Decellularized extracellular matrix of the outer versus inner zone of the rat adrenal cortex

Adrenal glands from adult male and female Sprague-Dawley rats were split into an outer fraction (capsule, subcapsular cells and zona glomerulosa, which makes aldosterone) and an inner fraction (mainly zona fasciculata, which makes glucocorticoids). Each fraction was decellularized with detergents to enrich the extracellular matrix and analysed by label-free proteomics. Both sexes are represented in each fraction.

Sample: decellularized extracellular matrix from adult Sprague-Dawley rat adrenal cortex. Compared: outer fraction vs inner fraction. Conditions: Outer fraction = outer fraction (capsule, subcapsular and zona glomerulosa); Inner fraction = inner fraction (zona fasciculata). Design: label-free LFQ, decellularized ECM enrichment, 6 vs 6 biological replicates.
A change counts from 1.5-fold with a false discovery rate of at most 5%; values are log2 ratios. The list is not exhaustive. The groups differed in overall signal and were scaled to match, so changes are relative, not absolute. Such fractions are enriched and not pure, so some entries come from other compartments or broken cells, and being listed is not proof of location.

Of 102 proteins compared, 24 were higher and 28 lower in “Outer fraction” than in “Inner fraction”.

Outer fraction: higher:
symbol	protein_name	log2_fold_change	consistent_replicates	q
Col12a1	Collagen alpha-1(XII) chain	+4.1	6/6	6e-08
Eln	Elastin	+3.9	6/6	4e-08
Lama2	Laminin subunit alpha 2	+2.9	6/6	2e-07
Col1a1	Collagen alpha-1(I) chain	+2.9	6/6	4e-06
Ahnak	AHNAK nucleoprotein	+2.4	6/6	3e-05
Lamb2	Laminin subunit beta-2	+2.4	6/6	2e-07
Fbln5	Fibulin-5	+2.3	6/6	2e-07
Lama5	Laminin subunit alpha 5	+2.1	6/6	3e-06
Col1a2	Collagen alpha-2(I) chain	+1.9	6/6	0.002
Copg1/Copg2	Coatomer subunit gamma-1	+1.9	5/5	0.0004
Actg2/Acta1/Actc1/…	Actin, gamma-enteric smooth muscle	+1.8	6/6	0.002
Col5a2	Collagen type V alpha 2 chain	+1.7	6/6	0.004
Col6a3	Collagen type VI alpha 3 chain	+1.5	6/6	0.002
Vim	Vimentin	+1.4	5/5	0.001
Tcp1	T-complex protein 1 subunit alpha	+1.2	4/4	0.03
Prdx2	Peroxiredoxin-2	+1.1	6/6	0.005
Hnrnpu	Heterogeneous nuclear ribonucleoprotein U	+1.0	5/5	0.03
Pura	Transcriptional activator protein Pur-alpha	+1.0	5/5	0.002
Hspe1	10 kDa heat shock protein, mitochondrial	+1.0	6/6	0.002
Nono	Non-POU domain-containing octamer-binding protein	+0.8	3/3	0.04
Plg	Plasminogen	+0.7	2/2	0.04
Sec31a	Protein transport protein Sec31A	+0.7	6/6	0.004
Prdx1	Peroxiredoxin-1	+0.7	6/6	0.04
Tns1	Tensin 1	+0.6	6/6	0.01

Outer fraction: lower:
symbol	description	log2_fold_change	consistent_replicates	q
Atp5f1a	ATP synthase F(1) complex subunit alpha, mitochondrial	-4.5	6/6	3e-06
Fdxr	NADPH:adrenodoxin oxidoreductase, mitochondrial	-4.1	5/5	0.002
Hsd3b1	3 beta-hydroxysteroid dehydrogenase/Delta 5-->4-isomerase type 1	-4.0	3/3	0.0004
Tinagl1	Tubulointerstitial nephritis antigen-like	-3.1	6/6	8e-06
Atp5f1b	ATP synthase F(1) complex catalytic subunit beta, mitochondrial	-3.0	3/3	0.03
Cyp21	Steroid 21-hydroxylase	-2.7	3/3	0.01
Cyp11b1	Cytochrome P450 11B1, mitochondrial	-2.3	6/6	5e-05
Slc25a5	ADP/ATP translocase 2	-2.2	5/5	0.0003
Hspa9	Stress-70 protein, mitochondrial	-1.9	4/4	0.02
Hnrnpa2b1	Heterogeneous nuclear ribonucleoproteins A2/B1	-1.8	5/5	0.02
Tufm	Elongation factor Tu, mitochondrial	-1.7	6/6	0.0003
Lonp1	Lon protease homolog, mitochondrial	-1.5	4/4	0.002
Fubp1	Far upstream element-binding protein 1	-1.5	5/5	0.01
Fgg	Fibrinogen gamma chain	-1.4	6/6	0.0004
Pabpc1	Polyadenylate-binding protein 1	-1.3	6/6	0.0006
LOC100911361	Heterogeneous nuclear ribonucleoprotein A3-like	-1.3	5/5	0.008
Fubp3	Far upstream element-binding protein 3	-1.2	4/4	0.03
Pdcd6ip	Programmed cell death 6-interacting protein	-1.2	6/6	0.008
Cyp11a1	Cholesterol side-chain cleavage enzyme, mitochondrial	-1.0	6/6	0.02
Sorbs2	Sorbin and SH3 domain-containing protein 2	-0.9	3/3	0.01
Fgb	Fibrinogen beta chain	-0.9	6/6	0.008
Aak1	Uncharacterized protein FLJ45252 homolog	-0.9	3/3	0.03
Khdrbs1	KH domain-containing, RNA-binding, signal transduction-associated protein 1	-0.8	5/5	0.04
Nsfl1c	NSFL1 cofactor p47	-0.8	6/6	0.002
Fn1	Fibronectin	-0.8	6/6	0.002
Acaa2	3-ketoacyl-CoA thiolase, mitochondrial	-0.7	6/6	0.03
Fga	Fibrinogen alpha chain	-0.7	6/6	0.004
Hnrnpk	Heterogeneous nuclear ribonucleoprotein K	-0.7	6/6	0.01

The outer fraction is richer in matrix proteins: collagens I and XII, elastin, fibulin-5 and the laminin β2 and α5 chains, fitting the connective-tissue capsule. Smooth-muscle actin and vimentin are also higher there, likely from capsular fibroblasts and vessels. The inner fraction retains more fibronectin, Tinagl1 and residual mitochondrial and steroidogenic enzymes, including the zona fasciculata enzyme Cyp11b1, showing that decellularization leaves cellular remnants that differ between zones.